**Arabidopsis thaliana VPS9A Vacuolar protein sorting-associated protein 9A**

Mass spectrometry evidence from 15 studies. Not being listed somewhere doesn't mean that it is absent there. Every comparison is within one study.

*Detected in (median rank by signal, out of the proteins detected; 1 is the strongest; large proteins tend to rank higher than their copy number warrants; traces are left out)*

- seedling — rank 2000 of 5800 (5 studies, 1300 to 3800)
- whole plant — rank 3000 of 7700 (2 studies, 2500 to 3500)
- seed — rank 3700 of 7800 (1 study)
- root — rank 3400 of 5500 (2 studies, 3000 to 3700)
- cell suspension culture — rank 3300 of 4800 (1 study)

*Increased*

- leaves of 28-day-old Arabidopsis thaliana plants | pNHP1 line vs wild type | 1.6x (n=3)
- Arabidopsis thaliana Col-0 plants | nitrogen starvation vs control with nitrogen | 1.6x (n=4)
- Arabidopsis thaliana plants | carbon starvation vs control with carbon, in atg5 knockout | 1.9x (n=4)
- Arabidopsis thaliana plants | nitrogen starvation vs control with nitrogen, in atg5 knockout | 2x (n=4)
- Arabidopsis thaliana plants | carbon starvation vs control with carbon, in atg7 knockout | 1.6x (n=4); this study has 3 more such comparisons

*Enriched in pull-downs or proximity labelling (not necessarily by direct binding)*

- streptavidin pull-downs from roots of Arabidopsis thaliana seedlings fed biotin | CASP1-TurboID vs plasma membrane TurboID (SYP122) | 5.4x (n=3)

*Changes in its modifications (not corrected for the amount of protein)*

- K107 ubiquitination (K-ε-GG) (Q9LT31): 10-day-old Arabidopsis thaliana seedlings | dexamethasone (10 µM, 6 h, VND7 induction) vs mock, in VND7-VP16-GR line | 1.6x lower (n=4)
- S309 phosphorylation (Q9LT31): Arabidopsis thaliana suspension cell cultures | phosphite vs phosphate-starved | 3x lower (n=3)
- S309 phosphorylation (Q9LT31): Arabidopsis thaliana suspension cell cultures | phosphate vs phosphite | 3.9x higher (n=3)